Compounds identified in supernatant of Staphylococcus aureus monoculture in BHI broth

Staphylococcus aureus strain JE2 was grown alone anaerobically in brain heart infusion broth for several days. JE2 is a community-acquired methicillin-resistant strain widely used for genetic studies. Small hydrophobic molecules were captured from the cell-free supernatant on XAD16 resin, analysed by reversed-phase LC-MS/MS in positive ion mode, and named by matching fragment spectra to libraries.

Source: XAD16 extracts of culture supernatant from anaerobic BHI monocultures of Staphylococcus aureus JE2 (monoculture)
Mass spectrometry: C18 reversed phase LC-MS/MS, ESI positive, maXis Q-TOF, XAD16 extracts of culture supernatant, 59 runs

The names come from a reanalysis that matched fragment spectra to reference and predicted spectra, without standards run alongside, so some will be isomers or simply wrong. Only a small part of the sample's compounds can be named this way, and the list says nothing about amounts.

1-Acetyl-beta-carboline | identified in 25 of 59 runs
Indolelactic acid | identified in 17 of 59 runs
Cyclo(His-Pro) | identified in 16 of 59 runs
Cyclo(Trp-Pro) | identified in 14 of 59 runs
N-Lactoyl-phenylalanine | identified in 7 of 59 runs
cyclo(Tyr-Pro) | identified in 3 of 59 runs

Three cyclic dipeptides (diketopiperazines) were matched: cyclo(His-Pro), cyclo(Trp-Pro) and cyclo(Tyr-Pro). Bacteria can make such compounds, but they also form when peptone-rich media are heated, so their origin here is uncertain.